== Ift74 (Intraflagellar transport 74), Rattus norvegicus ==

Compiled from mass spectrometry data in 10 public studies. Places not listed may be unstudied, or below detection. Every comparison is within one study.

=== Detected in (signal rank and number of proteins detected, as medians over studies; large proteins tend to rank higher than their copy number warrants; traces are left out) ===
spermatids	#360 of 4200 (1 study)
spermatocytes	#410 of 4300 (1 study)
Sertoli cells	#1700 of 4400 (1 study)
testis	#2100 of 4400 (2 studies, 2000 to 2200)
heart primordium	#2800 of 7200 (1 study)
neurointermediate lobe of pituitary	#3200 of 7400 (2 studies, 2200 to 4200)
INS-1E cells	#3900 of 10000 (1 study)
PC12 cells	#2700 of 3900 (1 study)
primitive heart tube	#3900 of 7100 (1 study)
frontal cortex	#4000 of 6700 (1 study)

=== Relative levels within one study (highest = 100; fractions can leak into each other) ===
testis 100, lung 35, kidney 8

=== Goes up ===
neonatal rat ventricular myocytes in culture | Tbx18 transduction vs GFP transduction | 1.6x (n=5)

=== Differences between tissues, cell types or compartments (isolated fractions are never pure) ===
Rattus norvegicus | testis vs kidney | 13x higher (n=4)